Title: Nucleus pulposus proteins in high-flexion versus normally loaded tail discs of Sdc4 knockout mice

Syndecan-4 (Sdc4) is a transmembrane heparan sulfate proteoglycan that helps regulate matrix turnover and mechanosensing in the intervertebral disc. In Sdc4 knockout mice, nucleus pulposus from tail-base discs Ca3/4 to Ca5/6, which naturally flex more, was compared with discs Ca6/7 to Ca8/9 of the same animals. Each sample pooled three discs from two mice.

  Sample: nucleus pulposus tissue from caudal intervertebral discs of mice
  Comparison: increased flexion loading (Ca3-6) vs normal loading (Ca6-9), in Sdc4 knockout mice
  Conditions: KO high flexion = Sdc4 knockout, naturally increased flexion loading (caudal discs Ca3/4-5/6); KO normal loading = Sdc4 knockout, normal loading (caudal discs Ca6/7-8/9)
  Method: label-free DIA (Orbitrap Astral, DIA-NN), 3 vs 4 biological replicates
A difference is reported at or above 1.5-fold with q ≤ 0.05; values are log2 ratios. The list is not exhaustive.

Of 4287 proteins compared, 10 were higher and 7 lower in “KO high flexion” than in “KO normal loading”.

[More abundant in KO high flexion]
Gene name	Accession	Protein	Log2 ratio	Replicates agreeing
Plin4	O88492	Perilipin-4	+1.6	3/3
Cpxm2	Q9D2L5	Inactive carboxypeptidase-like protein X2	+1.4	3/3
Sts	P50427	Steryl-sulfatase	+1.2	3/3
Zmym4	A2A791	Zinc finger MYM-type protein 4	+1.2	3/3
Krt18	P05784	Keratin, type I cytoskeletal 18	+0.9	3/3
Nid1	P10493	Nidogen-1	+0.9	3/3
Epb41l3	Q9WV92	Band 4.1-like protein 3	+0.8	3/3
Fat1	A0A087WRT4	FAT atypical cadherin 1	+0.8	3/3
Loxl2	P58022	Lysyl oxidase homolog 2	+0.7	3/3
Pfkl	P12382	ATP-dependent 6-phosphofructokinase, liver type	+0.7	3/3

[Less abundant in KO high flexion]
Symbol	Protein id	Protein	Log2 ratio	Replicates agreeing
Xpo5	Q924C1	Exportin-5	-1.9	2/2
C1qtnf1	Q9QXP7	Complement C1q tumor necrosis factor-related protein 1	-1.6	2/2
Cse1l	Q9ERK4	Exportin-2	-1.4	3/3
Tnpo1	Q8BFY9	Transportin-1	-1.3	3/3
Gstz1	Q9WVL0	Maleylacetoacetate isomerase	-1.3	2/2
Meltf	Q9R0R1	Melanotransferrin	-1.1	3/3
Hm13	Q9D8V0	Signal peptide peptidase	-1.0	3/3

Basement membrane and matrix-remodelling proteins such as nidogen-1, lysyl oxidase-like 2 and the FAT1 cadherin are higher at the high-flexion level. Nuclear transport receptors (exportin-5, exportin-2, transportin-1) are lower. Perilipin-4, a lipid-droplet protein of fat and muscle, is also higher, and disc level differs in anatomy as well as loading.